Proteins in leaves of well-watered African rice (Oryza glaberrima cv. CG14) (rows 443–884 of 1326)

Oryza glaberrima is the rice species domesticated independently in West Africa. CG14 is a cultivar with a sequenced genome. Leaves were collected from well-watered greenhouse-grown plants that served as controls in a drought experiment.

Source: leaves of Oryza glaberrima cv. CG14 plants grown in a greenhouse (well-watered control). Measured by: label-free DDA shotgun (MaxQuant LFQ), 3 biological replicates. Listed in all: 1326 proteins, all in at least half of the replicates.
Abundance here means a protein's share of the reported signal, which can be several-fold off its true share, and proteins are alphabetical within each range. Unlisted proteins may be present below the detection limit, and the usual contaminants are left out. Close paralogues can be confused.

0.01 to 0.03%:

| id | description |
| --- | --- |
| 134P10.4 | Putative S-adenosyl-L-methionine Mg-protoporphyrin IX methyltransferase |
| A0A0D3EYH6 | S-formylglutathione hydrolase |
| A0A0D3HF66 | NADPH-protochlorophyllide oxidoreductase |
| A0A0E0CJA7 | Tr-type G domain-containing protein |
| A0A0E0CUS5 | glutathione transferase |
| A0A0E0DZ03 | Ribulose bisphosphate carboxylase large subunit C-terminal domain-containing protein |
| A0A0E0E535 | Alpha/beta hydrolase fold-3 domain-containing protein |
| A0A0E0H6D8 | Fibronectin type III-like domain-containing protein |
| A0A0E0JRD4 | DUF7148 domain-containing protein |
| A0A0E0JS47 | PspA/IM30 family protein |
| A0A0E0K5B3 | Peptidylprolyl isomerase |
| A0A0E0KL05 | Large ribosomal subunit protein uL18c |
| A0A0E0KR45 | 3-oxoacyl-[acyl-carrier-protein] synthase |
| A0A0E0L1Y7 | Annexin |
| A0A0E0L5U6 | Peptidase A1 domain-containing protein |
| A0A0E0LK29 | Aquaporin |
| A0A0E0LQL1 | fructokinase |
| A0A0E0LXX6 | GST N-terminal domain-containing protein |
| A0A0E0MIW4 | Non-specific lipid-transfer protein |
| A0A0E0MK85 | Glutaredoxin domain-containing protein |
| A2X7Q5 | Uncharacterized protein |
| ACLB-1 | ATP-citrate synthase beta chain protein 1 |
| Act | Actin |
| ADF4 | Actin-depolymerizing factor 4 |
| AGPL1 | Glucose-1-phosphate adenylyltransferase large subunit 1, chloroplastic/amyloplastic |
| APX1 | L-ascorbate peroxidase 1, cytosolic |
| ASR5 | Abscisic stress-ripening protein 5 |
| B8AEU4 | NAD-dependent epimerase/dehydratase domain-containing protein |
| B8AXK7 | Uncharacterized protein |
| BADH2 | Betaine aldehyde dehydrogenase 2 |
| bip108 | 60S ribosomal protein L22-2, putative, expressed |
| CAD8C | Probable cinnamyl alcohol dehydrogenase 8C |
| CGT | UDP-glycosyltransferase CGT |
| CHLH | Magnesium-chelatase subunit ChlH, chloroplastic |
| CRO1 | Calreticulin |
| DPE2 | 4-alpha-glucanotransferase DPE2 |
| eIF5a | Eukaryotic translation initiation factor 5A |
| FBA1 | Fructose-bisphosphate aldolase 1, cytoplasmic |
| frk1 | Fructokinase 1 |
| GATB | Glutamyl-tRNA(Gln) amidotransferase subunit B, chloroplastic/mitochondrial |
| GLXII | Glyoxalase II |
| GME-1 | GDP-mannose 3,5-epimerase 1 |
| GRXS7 | Monothiol glutaredoxin-S7, chloroplastic |
| GSH1-1/GSH1-2 | Glutamate--cysteine ligase A, chloroplastic |
| H0212B02.14 | D-3-phosphoglycerate dehydrogenase |
| H0215A08.5 | H0215A08.5 protein |
| HXK6 | Hexokinase-6 |
| I1NT64 | Uncharacterized protein |
| I1NVB5 | NAD(P)H dehydrogenase (quinone) |
| I1NWP1 | Uncharacterized protein |
| I1NYT5 | NAD(P)-binding domain-containing protein |
| I1P0E9 | 40S ribosomal protein S27 |
| I1P1X1 | Protein HHL1, chloroplastic |
| I1P439 | Pyruvate dehydrogenase E1 component subunit alpha |
| I1PAL9 | Probable glutamyl endopeptidase, chloroplastic |
| I1PET7 | Plastid lipid-associated protein/fibrillin conserved domain-containing protein |
| I1PKM4 | Isocitrate lyase |
| I1PP85 | RRM domain-containing protein |
| I1PRX2 | Cupin type-1 domain-containing protein |
| I1PSR7 | Fructose-6-phosphate-2-kinase/fructose-2, 6-bisphosphatase |
| I1PYQ4 | Acyl-coenzyme A oxidase |
| I1QCU7 | Ferredoxin-dependent glutamate synthase, chloroplastic |
| I1QKE4 | 60S ribosomal export protein NMD3 |
| ISPD | 2-C-methyl-D-erythritol 4-phosphate cytidylyltransferase, chloroplastic |
| ISPH | 4-hydroxy-3-methylbut-2-enyl diphosphate reductase, chloroplastic |
| LOC127784521 | NmrA-like domain-containing protein |
| LOC_Os03g03020 | Large ribosomal subunit protein uL11c |
| LOC_Os03g12020 | 50S ribosomal protein L15, chloroplast, putative, expressed |
| LOC_Os03g14280 | Clp R domain-containing protein |
| LOC_Os03g14450 | Enolase 2, putative, expressed |
| LOC_Os03g15870 | Large ribosomal subunit protein uL4c |
| LOC_Os03g16860 | 70 kDa heat shock protein |
| LOC_Os03g17580 | Os03g0284400 protein |
| LOC_Os03g21370 | Expressed protein |
| LOC_Os03g21940 | Ribosomal protein L19 |
| LOC_Os03g50540 | NADH-ubiquinone oxidoreductase 75 kDa subunit, mitochondrial, putative, expressed |
| LOC_Os03g62370 | Os03g0840200 protein |
| LOC_Os10g17280 | ATP synthase subunit gamma |
| LOC_Os10g27190 | 40S ribosomal protein S17-4, putative, expressed |
| LOC_Os10g36000 | Os10g0503800 protein |
| LOC_Os12g19394 | Ribulose bisphosphate carboxylase small chain |
| LOC_Os12g39360 | Eukaryotic aspartyl protease family protein, expressed |
| MSRB3 | Peptide methionine sulfoxide reductase B3, chloroplastic |
| ndhI | NAD(P)H-quinone oxidoreductase subunit I, chloroplastic |
| O24226 | Chlorophyll a-b binding protein, chloroplastic |
| Ogl11g0058H14_15 | 2-carboxy-D-arabinitol-1-phosphatase |
| OJ1155_H10.28-1 | Os09g0567366 protein |
| OJ1754_E06.16 | Ethylene-responsive small GTP-binding protein |
| OJ1754_E06.25 | Heat shock cognate 70 kDa protein 2, putative, expressed |
| OJ1773_H01.112-2 | Os07g0565600 protein |
| orf25 | ATP synthase protein MI25 |
| Os | Putative selenium binding protein |
| Os01g0101200 | Os01g0101200 protein |
| Os01g0144100 | Os01g0144100 protein |
| Os01g0180800 | 70 kDa heat shock protein |
| Os01g0500900 | Tyrosine--tRNA ligase |
| Os01g0531500 | Os01g0531500 protein |
| Os01g0622300 | Uroporphyrinogen decarboxylase 1, chloroplastic |
| Os01g0678600 | Small ribosomal subunit protein bS20c |
| Os01g0710000 | Os01g0710000 protein |
| Os01g0763300 | Os01g0763300 protein |
| Os01g0834600 | Os01g0834600 protein |
| Os01g0868900 | Os01g0868900 protein |
| Os01g0882500 | Os01g0882500 protein |
| Os02g0117100 | Os02g0117100 protein |
| Os02g0121300 | Peptidyl-prolyl cis-trans isomerase |
| Os02g0169900 | Inositol-1-monophosphatase |
| Os02g0220500 | Elongation factor 1-gamma 2 |
| Os02g0259600 | Os02g0259600 protein |
| Os02g0332200 | T-complex protein 1 subunit delta |
| Os02g0591700 | 60S ribosomal protein L6 |
| Os02g0621700 | Succinate--CoA ligase [ADP-forming] subunit beta, mitochondrial |
| Os02g0638300 | Os02g0638300 protein |
| Os02g0662100 | Os02g0662100 protein |
| Os02g0818000 | Putative brown planthopper susceptibility protein Hd002A |
| Os03g0176600 | Os03g0176700 protein |
| Os03g0219200 | Os03g0219200 protein |
| Os03g0279950 | Kinase binding protein |
| Os04g0105700 | OSJNBb0004G23.6 protein |
| Os04g0402100 | Calnexin |
| Os04g0473400 | 60S ribosomal protein L6 |
| Os04g0605900 | Os04g0605900 protein |
| Os04g0644400 | Os04g0644400 protein |
| Os04g0644600 | OSJNBa0033G05.17 protein |
| Os04g0677500 | Pyruvate kinase |
| Os05g0147500 | Os05g0147500 protein |
| Os05g0208000 | Os05g0208000 protein |
| Os05g0292800 | Os05g0292800 protein |
| Os05g0295800 | Lactoylglutathione lyase |
| Os05g0302700 | ADP/ATP translocase |
| Os05g0399100 | Os05g0399100 protein |
| Os05g0460000 | Os05g0460000 protein |
| Os05g0541900 | Os05g0541900 protein |
| Os06 | Carboxypeptidase |
| Os06g0115500 | 60S ribosomal protein L13 |
| Os06g0136600 | Os06g0136600 protein |
| Os06g0152100 | Profilin LP04 |
| Os06g0291200 | Glycosyltransferase |
| Os06g0486800 | Formate dehydrogenase 1, mitochondrial |
| Os06g0531200 | Os06g0531200 protein |
| Os06g0538900 | Uncharacterized protein |
| Os06g0555400 | 40S ribosomal protein S24 |
| Os06g0701400 | Large ribosomal subunit protein P3 |
| Os06g0705100 | Os06g0705100 protein |
| Os07g0657900 | Thioredoxin reductase NTRC |
| Os08g0109300 | Probable adenylate kinase 2, chloroplastic |
| Os08g0288200 | Probable adenylate kinase 5, chloroplastic |
| Os08g0512500 | Os08g0512500 protein |
| Os08g0536000 | Pyruvate dehydrogenase E1 component subunit beta-1, mitochondrial |
| Os08g0557400 | Os08g0557400 protein |
| Os09g0258600 | Os09g0258600 protein |
| Os09g0277800 | Enoyl-[acyl-carrier-protein] reductase [NADH] 2, chloroplastic |
| Os09g0541700 | Os09g0541700 protein |
| Os09g0553900 | Os09g0553900 protein |
| Os10g0415600 | Acylamino-acid-releasing enzyme 1 |
| Os11g0525600 | Alpha-mannosidase |
| Os12g0152700 | Os12g0152700 protein |
| OSIGBa0096P03.7 | 2-oxoglutarate dehydrogenase, mitochondrial |
| OsI_00727 | Uncharacterized protein |
| OsI_01501 | Peroxidase |
| OsI_01672 | Peroxidase |
| OsI_03360 | threonine synthase |
| OsI_07454 | Ribonuclease |
| OsI_12347 | 30S ribosomal protein S3, chloroplastic |
| OsI_13605 | Alpha-1,4 glucan phosphorylase |
| OsI_21150 | Carboxypeptidase |
| OsI_23569 | 3-hydroxyisobutyryl-CoA hydrolase |
| OsI_24995 | Alpha/beta hydrolase fold-3 domain-containing protein |
| OsI_25185 | Peptidylprolyl isomerase |
| OsI_25188 | methylmalonate-semialdehyde dehydrogenase (CoA acylating) |
| OsI_25321 | Uncharacterized protein |
| OsI_25493 | Uncharacterized protein |
| OsI_27370 | Hydroxyproline-rich glycoprotein family protein |
| OsI_29635 | Uncharacterized protein |
| OsI_33501 | Uncharacterized protein |
| OsI_35131 | KOW domain-containing protein |
| OsI_37168 | Ferritin |
| OSJNBa0004L11.5 | 30S ribosomal protein S13, putative, expressed |
| OSJNBa0027P08.10 | OSJNBa0027P08.10 protein |
| OSJNBa0032G11.21 | Putative ribosomal S1 protein (With alternative splicing) |
| OSJNBa0036B21.4 | Os04g0456700 protein |
| OSJNBa0052F07.24 | Histone-like protein |
| OSJNBa0057L21.3 | Chloroplast chaperonin 10, putative, expressed |
| OSJNBa0070C17.11 | OSJNBa0070C17.11 protein |
| OSJNBa0071I20.6 | 40S ribosomal protein S20, putative, expressed |
| OSJNBb0024A20.12 | Uncharacterized protein OSJNBb0024A20.12 |
| OSJNBb0081B07.22 | Expressed protein |
| OSJNBb0081K01.9 | 60S ribosomal protein L13a-2, putative, expressed |
| OsJ_01220 | Peroxiredoxin-2F, mitochondrial |
| OsJ_07573 | Large ribosomal subunit protein eL14 domain-containing protein |
| OsJ_09326 | Aconitate hydratase |
| OsJ_13329 | Uncharacterized protein |
| OsJ_14490 | 60S ribosomal protein L35 |
| OsJ_14816 | Uncharacterized protein |
| OsJ_22796 | Uncharacterized protein |
| OsJ_25511 | Xylose isomerase |
| OsJ_28011 | Uncharacterized protein |
| OsJ_35359 | 4-coumarate--CoA ligase |
| OsJ_35474 | PsbP C-terminal domain-containing protein |
| OsJ_36349 | shikimate dehydrogenase (NADP(+)) |
| P0011H09.138 | Os07g0630800 protein |
| P0046H10.37-1 | Os06g0254300 protein |
| P0047B08.9 | Malate dehydrogenase |
| P0048D08.132 | Os07g0516200 protein |
| P0401G10.21-1 | NAD(P)H-quinone oxidoreductase subunit O, chloroplastic |
| P0439E07.32-1 | tryptophan--tRNA ligase |
| P0479C08.106 | Os08g0428800 protein |
| P0575F10.3 | Os02g0122500 protein |
| P0582D05.112 | Uncharacterized protein |
| P0672D08.45 | Uncharacterized protein P0672D08.45 |
| PAA1 | Proteasome subunit alpha type-6 |
| PAE1 | Proteasome subunit alpha type-5 |
| PBC1 | Proteasome subunit beta type-3 |
| PBD1 | Proteasome subunit beta type-2 |
| PEX11-1 | Peroxisomal membrane protein 11-1 |
| PFP-BETA | Pyrophosphate--fructose 6-phosphate 1-phosphotransferase subunit beta |
| PHOT2 | Phototropin-2 |
| PIP1-2 | Probable aquaporin PIP1-2 |
| PURA2 | Adenylosuccinate synthetase 2, chloroplastic |
| Q10AH9 | Ankyrin repeat domain protein 2, putative, expressed |
| Q10QH0 | Chloroplast 30S ribosomal protein S10 |
| Q53LU9 | signal-recognition-particle GTPase |
| Q6EUQ5 | Os02g0175800 protein |
| Q6L510 | 60S ribosomal protein L36 |
| Q8L6I1 | Plasma membrane ATPase |
| Q8RUI4 | NAC transcription factor |
| Q8SA35 | Os01g0659200 protein |
| Q94J17 | Large ribosomal subunit protein uL13c |
| RPL11 | Large ribosomal subunit protein uL5 |
| RPL27 | Large ribosomal subunit protein bL27c |
| rpl33 | Large ribosomal subunit protein bL33c |
| RPL5A | Large ribosomal subunit protein uL18z |
| RPS15 | Small ribosomal subunit protein uS19 |
| RPS26 | Small ribosomal subunit protein eS26 |
| rps3 | 30S ribosomal protein S3, chloroplastic |
| rps7-A | Small ribosomal subunit protein uS7cz/uS7cy |
| RPS8 | Small ribosomal subunit protein eS8 |
| SC34 | Large ribosomal subunit protein uL16z |
| SUS2 | Sucrose synthase 2 |
| SWEET1A | Bidirectional sugar transporter SWEET1a |
| TBP1 | 26S proteasome regulatory subunit 6A homolog |
| TOC75 | Protein TOC75, chloroplastic |
| TPT | Triose phosphate/phosphate translocator TPT, chloroplastic |
| TRXH | Thioredoxin H1 |
| tufM | Elongation factor Tu |
| UGD1 | UDP-glucose 6-dehydrogenase 1 |
| UXS-3 | Os03g0278000 protein |

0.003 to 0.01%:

| gene or accession | description |
| --- | --- |
| A0A0D3FLJ0 | Sec-independent protein translocase protein TatA |
| A0A0D3GA44 | Hyaluronan/mRNA-binding protein domain-containing protein |
| A0A0E0C0F4 | Peroxiredoxin-2F, mitochondrial |
| A0A0E0C9D4 | Uncharacterized protein |
| A0A0E0CNC0 | GrpE protein homolog |
| A0A0E0D6K1 | CBS domain-containing protein |
| A0A0E0EN69 | ATP-dependent Clp protease proteolytic subunit |
| A0A0E0EP00 | GST N-terminal domain-containing protein |
| A0A0E0GN54 | Alpha/beta hydrolase fold-3 domain-containing protein |
| A0A0E0GNX0 | 40S ribosomal protein SA |
| A0A0E0GR02 | Small ribosomal subunit protein uS8c |
| A0A0E0IMQ4 | Rhodanese domain-containing protein |
| A0A0E0JZD2 | diaminopimelate decarboxylase |
| A0A0E0K211 | Glyceraldehyde-3-phosphate dehydrogenase |
| A0A0E0K341 | 3-isopropylmalate dehydratase |
| A0A0E0LD98 | heme oxygenase (biliverdin-producing) |
| A0A0E0LR29 | MORF/ORRM1/DAG-like MORF domain-containing protein |
| A0A0E0LSM4 | Ribosomal protein L30 ferredoxin-like fold domain-containing protein |
| A0A0E0M3P0 | Rhodanese domain-containing protein |
| A0A0E0MB51 | Plastid lipid-associated protein/fibrillin conserved domain-containing protein |
| A2YGN8 | 26S proteasome non-ATPase regulatory subunit 2 homolog |
| A2ZF17 | Citrate synthase |
| ACC2 | Acetyl-CoA carboxylase 2 |
| ACT2 | Actin-2 |
| AIP1/AIP2 | DEAD-box ATP-dependent RNA helicase 56 |
| B1029H08.30 | Putative Thylakoid lumenal 21.5 kDa protein, chloroplast |
| B1064G04.18-1 | Os01g0559100 protein |
| B9FQ61 | H(+)-exporting diphosphatase |
| CAD3 | Probable cinnamyl alcohol dehydrogenase 3 |
| CEBIP | Chitin elicitor-binding protein |
| CHLD | Magnesium-chelatase subunit ChlD, chloroplastic |
| CIN1 | Beta-fructofuranosidase, insoluble isoenzyme 1 |
| CRSH2 | GTP diphosphokinase CRSH2, chloroplastic |
| G6PGH2 | 6-phosphogluconate dehydrogenase, decarboxylating 2, chloroplastic |
| G8JB90 | Mitochondrial+prohibitin+complex+protein+2 |
| GDH1 | Glutamate dehydrogenase 1, mitochondrial |
| GF14E | 14-3-3-like protein GF14-E |
| GRC2 | Glutathione reductase, cytosolic |
| GRXC6 | Glutaredoxin-C6 |
| GRXS10 | Monothiol glutaredoxin-S10 |
| GRXS11 | Monothiol glutaredoxin-S11 |
| HIR1 | Hypersensitive-induced response protein 1 |
| HXK5 | Hexokinase-5 |
| I1NP97 | Uncharacterized protein |
| I1NSP1 | TRASH domain-containing protein |
| I1NY84 | Fumarylacetoacetase |
| I1P235 | Outer envelope pore protein 37, chloroplastic |
| I1P535 | Cytochrome b5 heme-binding domain-containing protein |
| I1P7V0 | RCK N-terminal domain-containing protein |
| I1P7V2 | Glutathione reductase |
| I1PB66 | Large ribosomal subunit protein uL15/eL18 domain-containing protein |
| I1PC65 | Large ribosomal subunit protein uL15/eL18 domain-containing protein |
| I1PR17 | RCK N-terminal domain-containing protein |
| I1PU87 | Guanosine nucleotide diphosphate dissociation inhibitor |
| I1QDV3 | ABC transporter domain-containing protein |
| I1QLK8 | Sulfite oxidase |
| I1QQU0 | 3-dehydroquinate synthase, chloroplastic |
| I1QS25 | Uncharacterized protein |
| I1QSZ9 | Alanine--tRNA ligase |
| I1R4M1 | 3'(2'),5'-bisphosphate nucleotidase |
| I1R8W6 | DM2 domain-containing protein |
| ISPE | 4-diphosphocytidyl-2-C-methyl-D-erythritol kinase, chloroplastic |
| K0081B11.10 | Eukaryotic translation initiation factor 3 subunit I |
| LOC_Os03g13730 | Translocase of chloroplast |
| LOC_Os03g18454 | Gamma interferon inducible lysosomal thiol reductase family protein, expressed |
| LOC_Os03g48480 | Os03g0691400 protein |
| LOC_Os03g55280 | Aspartate-semialdehyde dehydrogenase family protein, expressed |
| LOC_Os10g18340 | Expressed protein |
| LOC_Os10g41470 | 60S ribosomal protein L27 |
| LOC_Os11g24510 | Carboxypeptidase |
| LOC_Os11g39670 | serine--tRNA ligase |
| LOC_Os12g01680 | Protein DETOXIFICATION |
| LOC_Os12g07190 | CBS domain-containing protein, putative, expressed |
| LOC_Os12g13390 | Aspartyl aminopeptidase, putative, expressed |
| LOC_Os12g36880 | Os12g0555500 protein |
| NAD9 | NADH dehydrogenase [ubiquinone] iron-sulfur protein 3 |
| NAP1;2 | Nucleosome assembly protein 1;2 |
| ndhF | NAD(P)H-quinone oxidoreductase subunit 5, chloroplastic |
| NTF2 | Nuclear transport factor 2 |
| OJ000114_01.12 | OJ000114_01.12 protein |
| OJ1174_H11.9 | At4g15545-like C-terminal domain-containing protein |
| OJ1191_A10.105 | Peptidylprolyl isomerase |
| OJ1191_A10.119 | Peptidylprolyl isomerase |
| OJ1528D07.3 | Uncharacterized protein OJ1528D07.3 |
| OJ1559_F09.109 | Os07g0208000 protein |
| OLONGa0030M03.3 | Putative esterase |
| orfB | ORFB protein |
| Os01g0191100 | Os01g0191100 protein |
| Os01g0270100 | Cysteine proteinase inhibitor 12 |
| Os01g0312500 | Pectinesterase |
| Os01g0338600 | Uncharacterized protein |
| Os01g0742300 | Os01g0742300 protein |
| Os01g0760600 | Aspartate aminotransferase, cytoplasmic |
| Os01g0791600 | Os01g0791600 protein |
| Os01g0912700 | Os01g0912700 protein |
| Os01g0929100 | Os01g0929100 protein |
| Os02g0110200 | Os02g0110200 protein |
| Os02g0125100 | Os02g0125100 protein |
| Os02g0218200 | Aminopeptidase M1-A |
| Os02g0220600 | Elongation factor 1-gamma 1 |
| Os02g0325100 | Os02g0325100 protein |
| Os02g0520800 | Cytochrome b-c1 complex subunit Rieske, mitochondrial |
| Os02g0562700 | Gamma hydroxybutyrate dehydrogenase-like protein |
| Os02g0600100 | 26S proteasome regulatory subunit RPN7 |
| Os02g0612900 | Os02g0612900 protein |
| Os02g0668100 | Os02g0668100 protein |
| Os02g0728100 | Os02g0728100 protein |
| Os02g0833400 | Os02g0833400 protein |
| Os03g0131900 | Probable signal recognition particle 43 kDa protein, chloroplastic |
| Os03g0790900/Os03g0790700 | Probable aldehyde oxidase 2 |
| Os03g0815200 | Probable methylenetetrahydrofolate reductase (NADH) |
| Os04g0403500 | OSJNBb0118P14.7 protein |
| Os04g0412200 | Ferredoxin |
| Os04g0467700 | Os04g0467700 protein |
| Os04g0601400 | OSJNBa0041A02.4 protein |
| Os05g0108800 | Cytochrome b5 |
| Os05g0455700 | Os05g0455700 protein |
| Os05g0568900 | Os05g0568900 protein |
| Os06g0245800 | Alanine--tRNA ligase, chloroplastic/mitochondrial |
| Os06g0484500 | Os06g0484500 protein |
| Os06g0498400 | Os06g0498400 protein |
| Os06g0503400 | Reticulon-like protein |
| Os06g0562600 | Os06g0562600 protein |
| Os07g0147900 | Ferredoxin--NADP reductase, embryo isozyme, chloroplastic |
| Os07g0205000 | Cytochrome b-c1 complex subunit 7 |
| Os08g0117300 | Small ribosomal subunit protein uS15y |
| Os08g0566600 | Os08g0566600 protein |
| Os09g0439500 | Chlorophyll a-b binding protein, chloroplastic |
| Os09g0529100 | Probable 6-phosphogluconolactonase 4, chloroplastic |
| Os12g0235800 | Os12g0235800 protein |
| OsI_01081 | aminodeoxychorismate lyase |
| OsI_01744 | Dihydrolipoyl dehydrogenase |
| OsI_04384 | Triosephosphate isomerase, cytosolic |
| OsI_04619 | Amidophosphoribosyltransferase |
| OsI_06526 | phosphoenolpyruvate carboxylase |
| OsI_09424 | Uncharacterized protein |
| OsI_11358 | HIT domain-containing protein |
| OsI_14495 | Uncharacterized protein |
| OsI_15134 | Amine oxidase |
| OsI_15387 | Probable aldo-keto reductase 2 |
| OsI_19813 | Uncharacterized protein |
| OsI_21094 | Translation initiation factor IF-2, chloroplastic |
| OsI_23765 | Stromal processing peptidase, chloroplastic |
| OsI_24019 | fructose-bisphosphatase |
| OsI_25042 | glucan endo-1,3-beta-D-glucosidase |
| OsI_31526 | aldehyde dehydrogenase (NAD(+)) |
| OsI_32141 | Uncharacterized protein |
| OsI_35637 | Sucrose-phosphate synthase |
| OsI_37912 | Rubisco LSMT substrate-binding domain-containing protein |
| OSJNBa0026E05.4 | Putative 50S ribosomal protein L3 |
| OSJNBa0049B20.25 | Os01g0249200 protein |
| OSJNBa0084K11.8 | OSJNBa0084K11.8 protein |
| OSJNBa0085K21.31 | Os02g0167100 protein |
| OSJNBa0091P11.4 | Os03g0170500 protein |
| OSJNBb0027B08.7 | Os03g0831500 protein |
| OSJNBb0118P14.12 | Acetyl-coenzyme A synthetase |
| OsJ_06127 | Clu domain-containing protein |
| OsJ_06215 | Putative branched-chain amino acid aminotransferase |
| OsJ_08701 | Translation initiation factor IF-3 |
| OsJ_14493 | 3-oxoacyl-[acyl-carrier-protein] reductase |
| OsJ_18112 | HMA domain-containing protein |
| OsJ_22295 | HIT domain-containing protein |
| OsJ_22874 | Peroxidase |
| OsJ_25223 | Uncharacterized protein |
| OsJ_25646 | Peptidyl-prolyl cis-trans isomerase |
| P0482F12.6 | Lil3 protein |
| P0492E07.128 | Acetyltransferase component of pyruvate dehydrogenase complex |
| P0524G08.116 | 10 kDa chaperonin |
| PBF1 | Proteasome subunit beta type-1 |
| PIOX | Alpha-dioxygenase PIOX |
| PIP1-1 | Aquaporin PIP1-1 |
| PLDalpha1 | Phospholipase D alpha1 |
| PPT1 | Phosphoenolpyruvate/phosphate translocator 1, chloroplastic |
| PRXIIE-1 | Peroxiredoxin-2E-1, chloroplastic |
| PSBS2 | Photosystem II 22 kDa protein 2, chloroplastic |
| Q0D6L9 | Os07g0467200 protein |
| Q10LR5 | fumarate hydratase |
| Q2QXY9 | 2-isopropylmalate synthase |
| Q53KM3 | GDA1/CD39 family protein, expressed |
| Q5W6H1 | ERBB-3 BINDING PROTEIN 1 |
| Q6F3B0 | DnaJ protein, putative, expressed |
| Q6K7A3 | Os02g0469600 protein |
| Q6Z6A0 | Large ribosomal subunit protein uL29c |
| Q7XHZ2 | phosphoglucomutase (alpha-D-glucose-1,6-bisphosphate-dependent) |
| Q7XPH4 | OSJNBb0003B01.9 protein |
| Q851E0 | Expressed protein |
| Q851F6 | Expressed protein |
| RCS3 | Cysteine synthase |
| ROMT-15 | Tricin synthase 1 |
| RPA | Phosphatase 2A regulatory A subunit |
| RPL30 | Large ribosomal subunit protein eL30 |
| RPL3B | 60S ribosomal protein L3, putative, expressed |
| rps2 | Small ribosomal subunit protein uS2c |
| SG12 | Large ribosomal subunit protein uL16y |
| SODCC2 | Superoxide dismutase [Cu-Zn] 2 |